Title: CPK23 – Calcium-dependent protein kinase 23 in Arabidopsis thaliana [Q9M101]

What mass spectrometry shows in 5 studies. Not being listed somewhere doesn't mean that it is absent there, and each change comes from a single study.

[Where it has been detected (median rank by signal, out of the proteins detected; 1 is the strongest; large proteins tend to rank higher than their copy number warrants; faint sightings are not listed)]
* root; rank 2100 of 7600 (3 studies, 1000 to 3300)

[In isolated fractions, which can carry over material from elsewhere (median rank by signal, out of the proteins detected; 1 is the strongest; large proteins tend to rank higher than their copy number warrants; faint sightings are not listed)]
* cultured cells, clathrin-coated vesicles; rank 850 of 3400 (1 study)

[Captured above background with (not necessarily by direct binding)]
* CASP1-TurboID vs cytosolic TurboID — streptavidin pull-downs from roots of Arabidopsis thaliana seedlings fed biotin — 16-fold (n=3)